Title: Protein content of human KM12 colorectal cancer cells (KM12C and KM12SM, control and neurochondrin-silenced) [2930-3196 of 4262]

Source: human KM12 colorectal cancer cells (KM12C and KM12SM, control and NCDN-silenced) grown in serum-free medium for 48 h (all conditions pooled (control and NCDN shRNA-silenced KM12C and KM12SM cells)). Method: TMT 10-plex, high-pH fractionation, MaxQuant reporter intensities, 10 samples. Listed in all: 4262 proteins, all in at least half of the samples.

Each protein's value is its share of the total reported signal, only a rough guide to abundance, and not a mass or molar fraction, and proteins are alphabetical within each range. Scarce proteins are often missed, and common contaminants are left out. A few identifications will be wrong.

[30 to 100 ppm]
AAAS (Aladin); ADGRG6 (Adhesion G-protein coupled receptor G6); AKAP17A (A-kinase anchor protein 17A); ARHGAP35 (Rho GTPase-activating protein 35); ARL6IP1 (ADP-ribosylation factor-like protein 6-interacting protein 1); ATP5ME (ATP synthase F(0) complex subunit e, mitochondrial); BCAR1 (Breast cancer anti-estrogen resistance protein 1); CCZ1/CCZ1B (Vacuolar fusion protein CCZ1 homolog); CDK9 (Cyclin-dependent kinase 9); CLPTM1 (Putative lipid scramblase CLPTM1); CRELD2 (Protein disulfide isomerase CRELD2); DBN1 (Drebrin); ELP1 (Elongator complex protein 1); EXD2 (Exonuclease 3'-5' domain-containing protein 2); EXOC3 (Exocyst complex component 3); EXOSC4 (Exosome complex component RRP41); FUBP1 (Far upstream element-binding protein 1); GALNT12 (Polypeptide N-acetylgalactosaminyltransferase 12); GCNT3 (Beta-1,3-galactosyl-O-glycosyl-glycoprotein beta-1,6-N-acetylglucosaminyltransferase 3); GIPC2 (PDZ domain-containing protein GIPC2); GTF3C3 (General transcription factor 3C polypeptide 3); HAGH (Hydroxyacylglutathione hydrolase, mitochondrial); HDHD3 (Haloacid dehalogenase-like hydrolase domain-containing protein 3); HERC4 (Probable E3 ubiquitin-protein ligase HERC4); HLCS (Biotin--protein ligase).
HNRNPH2 (Heterogeneous nuclear ribonucleoprotein H2); HPSE (Heparanase); HSD17B7 (3-keto-steroid reductase/17-beta-hydroxysteroid dehydrogenase 7); IRF2 (Interferon regulatory factor 2); IRGQ (Immunity-related GTPase family Q protein); ITPR3 (Inositol 1,4,5-trisphosphate-gated calcium channel ITPR3); KDM3B (Lysine-specific demethylase 3B); KIF15 (Kinesin-like protein KIF15); LHPP (Phospholysine phosphohistidine inorganic pyrophosphate phosphatase); MAPKAPK2 (MAP kinase-activated protein kinase 2); METTL13 (eEF1A lysine and N-terminal methyltransferase); METTL2B/METTL2A (tRNA N(3)-cytidine methyltransferase METTL2B); MIF (Macrophage migration inhibitory factor); MRPL46 (Large ribosomal subunit protein mL46); MRPS10 (Small ribosomal subunit protein uS10m); NFIA (Nuclear factor 1 A-type); NLE1 (Notchless protein homolog 1); NTPCR (Cancer-related nucleoside-triphosphatase); NUDT16L1 (Tudor-interacting repair regulator protein); OSBPL10 (Oxysterol-binding protein-related protein 10); P4HA2 (Prolyl 4-hydroxylase subunit alpha-2); PARD6B (Partitioning defective 6 homolog beta); PLEK2 (Pleckstrin-2); PLEKHA2 (Pleckstrin homology domain-containing family A member 2); PPIL1 (Peptidyl-prolyl cis-trans isomerase-like 1).
PSMD9 (26S proteasome non-ATPase regulatory subunit 9); RASA1 (Ras GTPase-activating protein 1); RSRC1 (Serine/Arginine-related protein 53); SCAF11 (Protein SCAF11); SCD5 (Stearoyl-CoA desaturase 5); SEC11A (Signal peptidase complex catalytic subunit SEC11A); SEC14L2 (SEC14-like protein 2); SEC61B (Protein transport protein Sec61 subunit beta); SLC16A3 (Monocarboxylate transporter 4); SMG1 (Serine/threonine-protein kinase SMG1); SPTY2D1 (Protein SPT2 homolog); TMEM63A (Mechanosensitive cation channel TMEM63A); TRAPPC6B (Trafficking protein particle complex subunit 6B); TXNDC12 (Thioredoxin domain-containing protein 12); VPS53 (Vacuolar protein sorting-associated protein 53 homolog); ZC3H4 (Zinc finger CCCH domain-containing protein 4); ZNF217 (Zinc finger protein 217); ZZEF1 (Zinc finger ZZ-type and EF-hand domain-containing protein 1).

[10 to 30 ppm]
ABHD10 (Palmitoyl-protein thioesterase ABHD10, mitochondrial); ACBD6 (Acyl-CoA-binding domain-containing protein 6); ACSF2 (Medium-chain acyl-CoA ligase ACSF2, mitochondrial); ACY1 (Aminoacylase-1); ADGRE5/ADGRE2 (Adhesion G protein-coupled receptor E5); ADISSP (Adipose-secreted signaling protein); AGK (Acylglycerol kinase, mitochondrial); AIDA (Axin interactor, dorsalization-associated protein); ARHGAP26 (Rho GTPase-activating protein 26); ARHGAP27 (Rho GTPase-activating protein 27); ASAH1 (Acid ceramidase); ASPSCR1 (Tether containing UBX domain for GLUT4); ATPAF1 (ATP synthase mitochondrial F1 complex assembly factor 1); B3GAT3 (Galactosylgalactosylxylosylprotein 3-beta-glucuronosyltransferase 3); BNIP1 (Vesicle transport protein SEC20); BRD3 (Bromodomain-containing protein 3); C11orf54 (Ester hydrolase C11orf54); C1GALT1 (Glycoprotein-N-acetylgalactosamine 3-beta-galactosyltransferase 1); C1orf174 (UPF0688 protein C1orf174); CAMSAP1 (Calmodulin-regulated spectrin-associated protein 1); CASP3 (Caspase-3); CC2D1B (Coiled-coil and C2 domain-containing protein 1B); CCNL2 (Cyclin-L2); CDC27 (Cell division cycle protein 27 homolog); CDC42BPG (Serine/threonine-protein kinase MRCK gamma); CDK2 (Cyclin-dependent kinase 2); CDK5 (Cyclin-dependent kinase 5); CHMP7 (Charged multivesicular body protein 7).
CLNS1A (Methylosome subunit pICln); CLU (Clusterin); COG6 (Conserved oligomeric Golgi complex subunit 6); COPZ1 (Coatomer subunit zeta-1); CORO7 (Coronin-7); COX20 (Cytochrome c oxidase assembly protein COX20, mitochondrial); CRLF3 (Cytokine receptor-like factor 3); CTBP1 (C-terminal-binding protein 1); CWF19L1 (CWF19-like protein 1); CYBA (Cytochrome b-245 light chain); DCAF11 (DDB1- and CUL4-associated factor 11); DCAF7 (DDB1- and CUL4-associated factor 7); DCTN6 (Dynactin subunit 6); DDX41 (Probable ATP-dependent RNA helicase DDX41); DDX47 (Probable ATP-dependent RNA helicase DDX47); DHPS (Deoxyhypusine synthase); DNAAF10 (Dynein axonemal assembly factor 10); DNAJB12 (DnaJ homolog subfamily B member 12); DNAJC11 (DnaJ homolog subfamily C member 11); DPCD (Protein DPCD); DUS3L (tRNA-dihydrouridine(47) synthase [NAD(P)(+)]-like); DVL2 (Segment polarity protein dishevelled homolog DVL-2); DYRK1A (Dual specificity tyrosine-phosphorylation-regulated kinase 1A); EBP (3-beta-hydroxysteroid-Delta(8),Delta(7)-isomerase); EEFSEC (Selenocysteine-specific elongation factor); EIF2B5 (Translation initiation factor eIF2B subunit epsilon); EIF2D (Eukaryotic translation initiation factor 2D); ELP3 (Elongator complex protein 3).
EPB41L4B (Band 4.1-like protein 4B); EPS15 (Epidermal growth factor receptor substrate 15); ESRP2 (Epithelial splicing regulatory protein 2); EVPL (Envoplakin); EXOSC7 (Exosome complex component RRP42); F3 (Tissue factor); FAHD2A/FAHD2B (Oxaloacetate tautomerase FAHD2A, mitochondrial); FAM83B (Protein FAM83B); FAM83H (Protein FAM83H); FCSK (L-fucose kinase); FKBP8 (Peptidyl-prolyl cis-trans isomerase FKBP8); FNDC3B (Fibronectin type III domain-containing protein 3B); FRK (Tyrosine-protein kinase FRK); GALNT5 (Polypeptide N-acetylgalactosaminyltransferase 5); GATAD2B (Transcriptional repressor p66-beta); GHITM (Growth hormone-inducible transmembrane protein); GMPPA (Mannose-1-phosphate guanylyltransferase regulatory subunit alpha); GPALPP1 (GPALPP motifs-containing protein 1); GSK3A (Glycogen synthase kinase-3 alpha); HDHD2 (Haloacid dehalogenase-like hydrolase domain-containing protein 2); IFIT5 (Interferon-induced protein with tetratricopeptide repeats 5); IFT25 (Intraflagellar transport protein 25 homolog); IGF1R (Insulin-like growth factor 1 receptor); IGSF3 (Immunoglobulin superfamily member 3); INTS1 (Integrator complex subunit 1); ISCA1 (Iron-sulfur cluster assembly 1 homolog, mitochondrial); KATNB1 (Katanin p80 WD40 repeat-containing subunit B1); KDM3A (Lysine-specific demethylase 3A).
KIFBP (KIF-binding protein); KPNA1 (Importin subunit alpha-5); KRR1 (KRR1 small subunit processome component homolog); LGALS3 (Galectin-3); LPGAT1 (Acyl-CoA:lysophosphatidylglycerol acyltransferase 1); LRRC40 (Leucine-rich repeat-containing protein 40); LZTFL1 (Leucine zipper transcription factor-like protein 1); MAD2L1BP (MAD2L1-binding protein); MAPT (Microtubule-associated protein tau); MARCKSL1 (MARCKS-related protein); MECP2 (Methyl-CpG-binding protein 2); MPG (DNA-3-methyladenine glycosylase); MRGBP (MRG/MORF4L-binding protein); MRPL12 (Large ribosomal subunit protein bL12m); MRPL22 (Large ribosomal subunit protein uL22m); MRPL33 (Large ribosomal subunit protein bL33m); MRPL40 (Large ribosomal subunit protein mL40); MTCH1 (Mitochondrial carrier homolog 1); MTIF2 (Translation initiation factor IF-2, mitochondrial); MTPAP (Poly(A) RNA polymerase, mitochondrial); NDRG3 (Protein NDRG3); NFYC (Nuclear transcription factor Y subunit gamma); NHLRC2 (NHL repeat-containing protein 2); NOPCHAP1 (NOP protein chaperone 1); NOTCH3 (Neurogenic locus notch homolog protein 3); NUDT2 (Bis(5'-nucleosyl)-tetraphosphatase [asymmetrical]); NUP58 (Nucleoporin p58/p45); OXA1L (Mitochondrial inner membrane protein OXA1L).
PECR (Peroxisomal trans-2-enoyl-CoA reductase); PEX3 (Peroxisomal biogenesis factor 3); PFDN4 (Prefoldin subunit 4); PFN2 (Profilin-2); PLEKHA1 (Pleckstrin homology domain-containing family A member 1); PNPO (Pyridoxine-5'-phosphate oxidase); POFUT2 (GDP-fucose protein O-fucosyltransferase 2); POLR1C (DNA-directed RNA polymerases I and III subunit RPAC1); POLR3F (DNA-directed RNA polymerase III subunit RPC6); PPP4C (Serine/threonine-protein phosphatase 4 catalytic subunit); PPP4R3B (Serine/threonine-protein phosphatase 4 regulatory subunit 3B); PRKCD (Protein kinase C delta type); PRR15 (Proline-rich protein 15); PTBP3 (Polypyrimidine tract-binding protein 3); QSOX2 (Sulfhydryl oxidase 2); RAB5B (Ras-related protein Rab-5B); RABGGTB (Geranylgeranyl transferase type-2 subunit beta); RAI14 (Ankycorbin); RALGAPB (Ral GTPase-activating protein subunit beta); RBM47 (RNA-binding protein 47); REPS1 (RalBP1-associated Eps domain-containing protein 1); RIOK3 (Serine/threonine-protein kinase RIO3); RMDN1 (Regulator of microtubule dynamics protein 1); RNASEH2A (Ribonuclease H2 subunit A); RNASET2 (Ribonuclease T2); RPF1 (Ribosome production factor 1); RPP30 (Ribonuclease P protein subunit p30); RPRD1A (Regulation of nuclear pre-mRNA domain-containing protein 1A).
RPS19BP1 (Active regulator of SIRT1); RPTOR (Regulatory-associated protein of mTOR); RRP8 (Ribosomal RNA-processing protein 8); RTCA (RNA 3'-terminal phosphate cyclase); RWDD1 (RWD domain-containing protein 1); SEC13 (Protein SEC13 homolog); SENP3 (Sentrin-specific protease 3); SIPA1L1 (Signal-induced proliferation-associated 1-like protein 1); SLC25A15 (Mitochondrial ornithine transporter 1); SLC27A4 (Long-chain fatty acid transport protein 4); SMCR8 (Guanine nucleotide exchange protein SMCR8); SNRNP27 (U4/U6.U5 small nuclear ribonucleoprotein 27 kDa protein); SNX8 (Sorting nexin-8); SORT1 (Sortilin); SPON1 (Spondin-1); SRBD1 (S1 RNA-binding domain-containing protein 1); SRC (Proto-oncogene tyrosine-protein kinase Src); SRSF5 (Serine/arginine-rich splicing factor 5); STAP2 (Signal-transducing adaptor protein 2); STRN4 (Striatin-4); STX12 (Syntaxin-12); SUN2 (SUN domain-containing protein 2); TACC3 (Transforming acidic coiled-coil-containing protein 3); TBC1D4 (TBC1 domain family member 4); TBCE (Tubulin-specific chaperone E); TGFB1 (Transforming growth factor beta-1 proprotein); TGFBRAP1 (Transforming growth factor-beta receptor-associated protein 1); THNSL1 (Threonine synthase-like 1).
THUMPD3 (tRNA (guanine(6)-N(2))-methyltransferase THUMP3); TLE3/TLE1/TLE4 (Transducin-like enhancer protein 3); TMEM126A (Transmembrane protein 126A); TMEM205 (Transmembrane protein 205); TMF1 (TATA element modulatory factor); TNPO2 (Transportin-2); TOPBP1 (DNA topoisomerase 2-binding protein 1); TOR1B (Torsin-1B); TRIOBP (TRIO and F-actin-binding protein); TTYH3 (Protein tweety homolog 3); TUBGCP2 (Gamma-tubulin complex component 2); UBASH3B (Ubiquitin-associated and SH3 domain-containing protein B); UBXN6 (UBX domain-containing protein 6); UROD (Uroporphyrinogen decarboxylase); USP11 (Ubiquitin carboxyl-terminal hydrolase 11); VANGL1 (Vang-like protein 1); VIRMA (Protein virilizer homolog); VPS11 (Vacuolar protein sorting-associated protein 11 homolog); VPS13A (Intermembrane lipid transfer protein VPS13A); VPS33B (Vacuolar protein sorting-associated protein 33B); WASHC5 (WASH complex subunit 5); WDFY1 (WD repeat and FYVE domain-containing protein 1); WDR62 (WD repeat-containing protein 62); WWP2 (NEDD4-like E3 ubiquitin-protein ligase WWP2); XRN1 (5'-3' exoribonuclease 1); XYLB (Xylulose kinase); YES1/FYN (Tyrosine-protein kinase Yes); YIPF4 (Protein YIPF4).
YY2 (Transcription factor YY2); ZCCHC3 (Zinc finger CCHC domain-containing protein 3); ZNF207 (BUB3-interacting and GLEBS motif-containing protein ZNF207).